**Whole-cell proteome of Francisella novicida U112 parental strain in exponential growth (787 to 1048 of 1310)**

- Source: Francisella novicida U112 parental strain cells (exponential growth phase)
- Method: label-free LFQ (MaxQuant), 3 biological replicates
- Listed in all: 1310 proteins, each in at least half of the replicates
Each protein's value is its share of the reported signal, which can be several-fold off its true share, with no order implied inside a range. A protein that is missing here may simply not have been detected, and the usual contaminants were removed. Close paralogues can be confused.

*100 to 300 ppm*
{"symbol": "add", "protein": "adenosine deaminase"}
{"symbol": "apaH", "protein": "bis(5-nucleosyl)-tetraphosphatase (symmetrical)"}
{"symbol": "dtd", "protein": "D-aminoacyl-tRNA deacylase"}
{"symbol": "FTN_0071", "protein": "LPS fatty acid acyltransferase"}
{"symbol": "FTN_0099", "protein": "Pyridoxal phosphate homeostasis protein"}
{"symbol": "FTN_0404", "protein": "peptide-methionine (R)-S-oxide reductase"}
{"symbol": "FTN_0632", "protein": "Deoxyguanosinetriphosphate triphosphohydrolase-like protein"}
{"symbol": "FTN_0639", "protein": "Endoribonuclease L-PSP"}
{"symbol": "FTN_0819", "protein": "2-amino-4-hydroxy-6-hydroxymethyldihydropteridine pyrophosphokinase"}
{"symbol": "FTN_1061", "protein": "Acid phosphatase, HAD superfamily protein"}
{"symbol": "FTN_1148", "protein": "tRNA threonylcarbamoyladenosine biosynthesis protein TsaB"}
{"symbol": "FTN_1282", "protein": "Transcriptional regulator, LysR family"}
{"symbol": "FTN_1334", "protein": "Large ribosomal RNA subunit accumulation protein YceD"}
{"symbol": "FTN_1386", "protein": "Uncharacterized protein"}
{"symbol": "FTN_1452", "protein": "Two-component response regulator"}
{"symbol": "galM", "protein": "Aldose 1-epimerase"}
{"symbol": "hemC", "protein": "Porphobilinogen deaminase"}
{"symbol": "lgt", "protein": "Phosphatidylglycerol--prolipoprotein diacylglyceryl transferase"}
{"symbol": "ndh", "protein": "NADH:ubiquinone reductase (non-electrogenic)"}
{"symbol": "nfnB", "protein": "Dihydropteridine reductase"}
{"symbol": "pdpB", "protein": "Uncharacterized protein"}
{"symbol": "pilF", "protein": "Type IV pili, pilus assembly protein"}
{"symbol": "proC", "protein": "Pyrroline-5-carboxylate reductase"}
{"symbol": "queA", "protein": "S-adenosylmethionine:tRNA ribosyltransferase-isomerase"}
{"symbol": "rnd", "protein": "Ribonuclease D"}
{"symbol": "smpB", "protein": "SsrA-binding protein"}
{"symbol": "trkA", "protein": "Trk system potassium uptake protein TrkA"}

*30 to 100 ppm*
{"gene": "ansA", "protein": "asparaginase"}
{"gene": "aroE", "protein": "shikimate dehydrogenase (NADP(+))"}
{"gene": "aroQ", "protein": "3-dehydroquinate dehydratase"}
{"gene": "bamB", "protein": "Outer membrane protein assembly factor BamB"}
{"gene": "bamE", "protein": "Outer membrane protein assembly factor BamE"}
{"gene": "blaA", "protein": "Beta-lactamase"}
{"gene": "capB", "protein": "Capsule biosynthesis protein CapB"}
{"gene": "coaD", "protein": "Phosphopantetheine adenylyltransferase"}
{"gene": "cysD", "protein": "Sulfate adenylyltransferase subunit 2"}
{"gene": "cysN", "protein": "Sulfate adenylyltransferase subunit 1"}
{"gene": "dapD", "protein": "Tetrahydrodipicolinate succinylase subunit"}
{"gene": "dnaE", "protein": "DNA polymerase III subunit alpha"}
{"gene": "dnaQ", "protein": "DNA polymerase III subunit epsilon"}
{"gene": "dusA", "protein": "tRNA-dihydrouridine(20/20a) synthase"}
{"gene": "fabZ", "protein": "3-hydroxyacyl-[acyl-carrier-protein] dehydratase FabZ"}
{"gene": "fadA", "protein": "acetyl-CoA C-acyltransferase"}
{"gene": "folB", "protein": "Dihydroneopterin aldolase"}
{"gene": "folC", "protein": "tetrahydrofolate synthase"}
{"gene": "FTN_0041", "protein": "Uncharacterized protein"}
{"gene": "FTN_0046", "protein": "Uncharacterized protein"}
{"gene": "FTN_0047", "protein": "Uncharacterized protein"}
{"gene": "FTN_0081", "protein": "Uncharacterized protein"}
{"gene": "FTN_0084", "protein": "DNA/RNA helicase"}
{"gene": "FTN_0089", "protein": "Allophanate hydrolase subunit 2"}
{"gene": "FTN_0103", "protein": "Uncharacterized protein"}
{"gene": "FTN_0133", "protein": "Ribonuclease II family protein"}
{"gene": "FTN_0150", "protein": "YggT family protein"}
{"gene": "FTN_0201", "protein": "Uncharacterized protein"}
{"gene": "FTN_0225", "protein": "Uncharacterized protein"}
{"gene": "FTN_0269", "protein": "C4-dicarboxylate anaerobic carrier"}
{"gene": "FTN_0274", "protein": "tRNA threonylcarbamoyladenosine biosynthesis protein TsaE"}
{"gene": "FTN_0281", "protein": "DUF4440 domain-containing protein"}
{"gene": "FTN_0290", "protein": "Lipoprotein"}
{"gene": "FTN_0297", "protein": "Uncharacterized protein"}
{"gene": "FTN_0328", "protein": "ATP-binding cassette (ABC) superfamily protein"}
{"gene": "FTN_0338", "protein": "MutT/nudix family protein"}
{"gene": "FTN_0344", "protein": "Aspartate:alanine exchanger (AAE) family protein"}
{"gene": "FTN_0345", "protein": "DNA uptake protein, SMF family"}
{"gene": "FTN_0364", "protein": "Sensory box protein"}
{"gene": "FTN_0369", "protein": "Uncharacterized protein"}
{"gene": "FTN_0381", "protein": "Uncharacterized protein"}
{"gene": "FTN_0391", "protein": "LemA-like protein"}
{"gene": "FTN_0393", "protein": "Uncharacterized protein"}
{"gene": "FTN_0394", "protein": "Heavy metal cation transport ATPase"}
{"gene": "FTN_0407", "protein": "Amino acid transporter (AAT) family protein"}
{"gene": "FTN_0424", "protein": "UPF0102 protein FTN_0424"}
{"gene": "FTN_0437", "protein": "Hydrolase, HD superfamily"}
{"gene": "FTN_0449", "protein": "Uncharacterized protein"}
{"gene": "FTN_0451", "protein": "Signal transduction protein with a PAS, a PAC, an EAL and a GGDEF domain"}
{"gene": "FTN_0460", "protein": "SCP2 domain-containing protein"}
{"gene": "FTN_0463", "protein": "Uncharacterized protein"}
{"gene": "FTN_0465", "protein": "Sua5/YciO/YrdC family protein"}
{"gene": "FTN_0482", "protein": "Uncharacterized protein"}
{"gene": "FTN_0483", "protein": "Bifunctional NMN adenylyltransferase/Nudix hydrolase"}
{"gene": "FTN_0502", "protein": "ABC transporter, involved in lipoprotein release, permease component"}
{"gene": "FTN_0509", "protein": "site-specific DNA-methyltransferase (adenine-specific)"}
{"gene": "FTN_0511", "protein": "Shikimate 5-dehydrogenase"}
{"gene": "FTN_0559", "protein": "Peptidyl-prolyl cis-trans isomerase (PPIase)"}
{"gene": "FTN_0567", "protein": "tRNA synthetase class II (D, K and N)"}
{"gene": "FTN_0568", "protein": "BirA-like protein"}
{"gene": "FTN_0583", "protein": "Transcriptional regulator, LysR family"}
{"gene": "FTN_0587", "protein": "Deoxyguanosinetriphosphate triphosphohydrolase-like protein"}
{"gene": "FTN_0590", "protein": "Uncharacterized protein"}
{"gene": "FTN_0617", "protein": "ROK family protein"}
{"gene": "FTN_0620", "protein": "Major facilitator superfamily (MFS) transport protein"}
{"gene": "FTN_0649", "protein": "4Fe-4S ferredoxin, FAD dependent"}
{"gene": "FTN_0657", "protein": "Metallopeptidase, M16 family"}
{"gene": "FTN_0662", "protein": "Predicted thiamine pyrophosphokinase"}
{"gene": "FTN_0677", "protein": "Uncharacterized protein"}
{"gene": "FTN_0705", "protein": "Abortive infection bacteriophage resistance protein"}
{"gene": "FTN_0707", "protein": "Type I restriction-modification system, subunit S"}
{"gene": "FTN_0728", "protein": "Predicted Co/Zn/Cd cation transporter"}
{"gene": "FTN_0763", "protein": "Thioesterase superfamily protein"}
{"gene": "FTN_0802", "protein": "Uncharacterized protein"}
{"gene": "FTN_0827", "protein": "Carbon-nitrogen hydrolase family protein"}
{"gene": "FTN_0831", "protein": "ATP-dependent RNA helicase"}
{"gene": "FTN_0864", "protein": "Uncharacterized protein"}
{"gene": "FTN_0866", "protein": "UPF0301 protein FTN_0866"}
{"gene": "FTN_0868", "protein": "Uncharacterized protein"}
{"gene": "FTN_0872", "protein": "Small conductance mechanosensitive ion channel (MscS) family protein"}
{"gene": "FTN_0878", "protein": "Uncharacterized protein"}
{"gene": "FTN_0904", "protein": "Uncharacterized protein"}
{"gene": "FTN_0931", "protein": "Serine/threonine protein kinase"}
{"gene": "FTN_0937", "protein": "Uncharacterized protein"}
{"gene": "FTN_0965", "protein": "Metal-dependent exopeptidase"}
{"gene": "FTN_0984", "protein": "ABC transporter, ATP-binding protein"}
{"gene": "FTN_0990", "protein": "D-lactate dehydrogenase (cytochrome)"}
{"gene": "FTN_1012", "protein": "Small-conductance mechanosensitive channel"}
{"gene": "FTN_1015", "protein": "Isochorismatase family protein"}
{"gene": "FTN_1021", "protein": "Phosphoribosyl-AMP cyclohydrolase"}
{"gene": "FTN_1024", "protein": "RmuC family protein"}
{"gene": "FTN_1036", "protein": "Uncharacterized protein"}
{"gene": "FTN_1062", "protein": "O-methyltransferase family protein"}
{"gene": "FTN_1077", "protein": "GTP cyclohydrolase 1 type 2 homolog"}
{"gene": "FTN_1079", "protein": "Sugar porter (SP) family"}
{"gene": "FTN_1081", "protein": "Dicarboxylate/amino acid:cation (Na+ or H+) symporter"}
{"gene": "FTN_1090", "protein": "Uncharacterized protein"}
{"gene": "FTN_1134", "protein": "Uncharacterized protein"}
{"gene": "FTN_1150", "protein": "Ribosome biogenesis GTPase A"}
{"gene": "FTN_1152", "protein": "site-specific DNA-methyltransferase (adenine-specific)"}
{"gene": "FTN_1155", "protein": "Type I restriction-modification system, subunit R (Restriction)"}
{"gene": "FTN_1162", "protein": "UPF0125 protein FTN_1162"}
{"gene": "FTN_1169", "protein": "Peptidase, M20 family"}
{"gene": "FTN_1170", "protein": "Uncharacterized protein"}
{"gene": "FTN_1175", "protein": "Uncharacterized protein"}
{"gene": "FTN_1192", "protein": "Chitin-binding protein"}
{"gene": "FTN_1211", "protein": "Haloacid dehalogenase-like hydrolase"}
{"gene": "FTN_1217", "protein": "ATP-binding cassette (ABC) superfamily protein"}
{"gene": "FTN_1230", "protein": "Uncharacterized protein"}
{"gene": "FTN_1251", "protein": "Proton-dependent oligopeptide transporter (POT) family protein, di-or tripeptide:H+ symporter"}
{"gene": "FTN_1254", "protein": "Uncharacterized protein"}
{"gene": "FTN_1255", "protein": "Glycosyl transferase, family 8"}
{"gene": "FTN_1265", "protein": "Peptidoglycan hydrolase"}
{"gene": "FTN_1268", "protein": "Uncharacterized protein"}
{"gene": "FTN_1270", "protein": "Uncharacterized protein"}
{"gene": "FTN_1277", "protein": "Outer membrane efflux protein"}
{"gene": "FTN_1297", "protein": "Uncharacterized protein"}
{"gene": "FTN_1311", "protein": "Type VI lipoprotein IgE-like C-terminal domain-containing protein"}
{"gene": "FTN_1316", "protein": "Type IV / VI secretion system DotU domain-containing protein"}
{"gene": "FTN_1369", "protein": "Uncharacterized protein"}
{"gene": "FTN_1371", "protein": "Uncharacterized protein"}
{"gene": "FTN_1398", "protein": "Acetyltransferase"}
{"gene": "FTN_1399", "protein": "Uncharacterized protein"}
{"gene": "FTN_1446", "protein": "Uncharacterized protein"}
{"gene": "FTN_1458", "protein": "DUF3833 domain-containing protein"}
{"gene": "FTN_1466", "protein": "Uncharacterized protein"}
{"gene": "FTN_1487", "protein": "Restriction endonuclease"}
{"gene": "FTN_1489", "protein": "Uncharacterized protein"}
{"gene": "FTN_1495", "protein": "SAM-dependent methyltransferase"}
{"gene": "FTN_1500", "protein": "Uncharacterized protein"}
{"gene": "FTN_1505", "protein": "Uncharacterized protein"}
{"gene": "FTN_1511", "protein": "Uncharacterized protein"}
{"gene": "FTN_1533", "protein": "Uncharacterized protein"}
{"gene": "FTN_1534", "protein": "Uncharacterized protein"}
{"gene": "FTN_1535", "protein": "Short chain dehydrogenase"}
{"gene": "FTN_1613", "protein": "Peptidase, U61 family"}
{"gene": "FTN_1617", "protein": "histidine kinase"}
{"gene": "FTN_1627", "protein": "Uncharacterized protein"}
{"gene": "FTN_1628", "protein": "Transcriptional regulator, LysR family"}
{"gene": "FTN_1656", "protein": "Uncharacterized protein"}
{"gene": "FTN_1692", "protein": "Membrane fusion protein"}
{"gene": "FTN_1693", "protein": "ATP-binding cassette (ABC) superfamily protein"}
{"gene": "FTN_1701", "protein": "Glutamate decarboxylase"}
{"gene": "FTN_1709", "protein": "Amino acid-polyamine-organocation (APC) superfamily protein"}
{"gene": "FTN_1751", "protein": "Uncharacterized protein"}
{"gene": "FTN_1764", "protein": "Uncharacterized protein"}
{"gene": "FTN_1771", "protein": "Integron-associated effector binding protein domain-containing protein"}
{"gene": "FTN_1773", "protein": "Nitrile hydratase alpha/Thiocyanate hydrolase gamma domain-containing protein"}
{"gene": "FTN_1774", "protein": "Uncharacterized protein"}
{"gene": "FTN_1775", "protein": "Nuclear transport factor 2 family protein"}
{"gene": "ftsI", "protein": "Peptidoglycan D,D-transpeptidase FtsI"}
{"gene": "ftsQ", "protein": "Cell division protein FtsQ"}
{"gene": "fumC", "protein": "Fumarate hydratase class II"}
{"gene": "ggt", "protein": "Glutathione hydrolase proenzyme"}
{"gene": "glgX", "protein": "pullulanase"}
{"gene": "gloB", "protein": "Hydroxyacylglutathione hydrolase"}
{"gene": "glpT", "protein": "Glycerol-3-phosphate transporter"}
{"gene": "gmk", "protein": "Guanylate kinase"}
{"gene": "hemH", "protein": "Ferrochelatase"}
{"gene": "hflX", "protein": "GTPase HflX"}
{"gene": "holC", "protein": "DNA polymerase III, chi subunit"}
{"gene": "ispA", "protein": "Geranyltranstransferase"}
{"gene": "ispD", "protein": "2-C-methyl-D-erythritol 4-phosphate cytidylyltransferase"}
{"gene": "kdpC", "protein": "Potassium-transporting ATPase KdpC subunit"}
{"gene": "kdpD", "protein": "histidine kinase"}
{"gene": "kpsC", "protein": "Capsule polysaccharide export protein KpsC"}
{"gene": "kpsF", "protein": "Arabinose 5-phosphate isomerase"}
{"gene": "lolD", "protein": "Lipoprotein-releasing system ATP-binding protein LolD"}
{"gene": "lplA", "protein": "Lipoate-protein ligase A"}
{"gene": "lpxB", "protein": "Lipid-A-disaccharide synthase"}
{"gene": "malQ", "protein": "4-alpha-glucanotransferase"}
{"gene": "manB", "protein": "Phosphomannomutase"}
{"gene": "manC", "protein": "mannose-1-phosphate guanylyltransferase"}
{"gene": "mfd", "protein": "Transcription-repair-coupling factor"}
{"gene": "miaA", "protein": "tRNA dimethylallyltransferase"}
{"gene": "miaE", "protein": "tRNA-(Ms(2)io(6)a)-hydroxylase"}
{"gene": "mnmE", "protein": "tRNA modification GTPase MnmE"}
{"gene": "murB", "protein": "UDP-N-acetylenolpyruvoylglucosamine reductase"}
{"gene": "murD", "protein": "UDP-N-acetylmuramoylalanine--D-glutamate ligase"}
{"gene": "murF", "protein": "UDP-N-acetylmuramoyl-tripeptide--D-alanyl-D-alanine ligase"}
{"gene": "murI", "protein": "Glutamate racemase"}
{"gene": "murQ", "protein": "N-acetylmuramic acid 6-phosphate etherase"}
{"gene": "nadB", "protein": "L-aspartate oxidase"}
{"gene": "oppA", "protein": "ABC-type oligopeptide transport system, periplasmic component"}
{"gene": "panC", "protein": "Pantothenate synthetase"}
{"gene": "parE", "protein": "DNA topoisomerase 4 subunit B"}
{"gene": "pdpD", "protein": "Uncharacterized protein"}
{"gene": "pdxY", "protein": "Pyridoxal kinase"}
{"gene": "pilB", "protein": "Type IV pili ATPase"}
{"gene": "pilC", "protein": "Type IV pili polytopic inner membrane protein"}
{"gene": "pilP", "protein": "Type IV pili periplasmic component"}
{"gene": "pilV", "protein": "Type IV pili, pilus assembly protein"}
{"gene": "pth", "protein": "Peptidyl-tRNA hydrolase"}
{"gene": "ptsN", "protein": "PEP-dependent sugar phosphotransferase system (PTS), enzyme IIA"}
{"gene": "purN", "protein": "Phosphoribosylglycinamide formyltransferase"}
{"gene": "purT", "protein": "Formate-dependent phosphoribosylglycinamide formyltransferase"}
{"gene": "pyrD", "protein": "Dihydroorotate oxidase"}
{"gene": "recJ", "protein": "Single-stranded-DNA-specific exonuclease RecJ"}
{"gene": "recN", "protein": "DNA repair protein RecN"}
{"gene": "recR", "protein": "Recombination protein RecR"}
{"gene": "relA", "protein": "GTP pyrophosphokinase"}
{"gene": "rep", "protein": "ATP-dependent DNA helicase Rep"}
{"gene": "ribD", "protein": "Riboflavin biosynthesis protein RibD"}
{"gene": "rluC", "protein": "Pseudouridine synthase"}
{"gene": "rluD", "protein": "Pseudouridine synthase"}
{"gene": "rnc", "protein": "Ribonuclease 3"}
{"gene": "rpoH", "protein": "RNA polymerase sigma factor RpoH"}
{"gene": "rsgA", "protein": "Small ribosomal subunit biogenesis GTPase RsgA"}
{"gene": "ruvA", "protein": "Holliday junction branch migration complex subunit RuvA"}
{"gene": "serB", "protein": "phosphoserine phosphatase"}
{"gene": "sodC", "protein": "Superoxide dismutase"}
{"gene": "spoU", "protein": "rRNA methyltransferase"}
{"gene": "tmk", "protein": "Thymidylate kinase"}
{"gene": "trmJ", "protein": "tRNA (cytidine/uridine-2-O-)-methyltransferase TrmJ"}
{"gene": "trpE", "protein": "Anthranilate synthase component 1"}
{"gene": "trpG", "protein": "Anthranilate synthase component II"}
{"gene": "truA", "protein": "tRNA pseudouridine synthase A"}
{"gene": "truB", "protein": "tRNA pseudouridine synthase B"}
{"gene": "tsaD", "protein": "tRNA N6-adenosine threonylcarbamoyltransferase"}
{"gene": "tyrA", "protein": "Prephenate dehydrogenase"}
{"gene": "ubiB", "protein": "2-octaprenylphenol hydroxylase"}
{"gene": "ubiH", "protein": "2-octaprenyl-6-methoxyphenyl hydroxylase"}
{"gene": "ubiK", "protein": "Ubiquinone biosynthesis accessory factor UbiK"}
{"gene": "udp", "protein": "Uridine phosphorylase"}
{"gene": "uvrD", "protein": "DNA 3-5 helicase"}
{"gene": "wbtA", "protein": "dTDP-glucose 4,6-dehydratase"}
{"gene": "wbtD", "protein": "Glycosyl transferase, group 1"}
{"gene": "wbtG", "protein": "Glycosyl transferase, group 1"}
{"gene": "wbtN", "protein": "Glycosyl transferase, group 1"}
{"gene": "wbtO", "protein": "Transferase"}
{"gene": "wrbA", "protein": "Trp repressor binding protein"}
{"gene": "wzb", "protein": "protein-tyrosine-phosphatase"}
{"gene": "xthA", "protein": "Exodeoxyribonuclease III"}
{"gene": "yjjK", "protein": "ATP-binding protein Uup"}
{"gene": "yqhD", "protein": "Fe-dependent alcohol dehydrogenase"}